CG17549 – Uncharacterized protein, isoform B, Drosophila melanogaster

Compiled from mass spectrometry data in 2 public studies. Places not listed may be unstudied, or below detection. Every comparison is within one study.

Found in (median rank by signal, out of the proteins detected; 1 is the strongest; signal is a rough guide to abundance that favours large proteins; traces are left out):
male accessory gland — rank 380 of 1600 (1 study)
trachea — rank 380 of 700 (1 study)
female reproductive tract — rank 1000 of 1700 (1 study)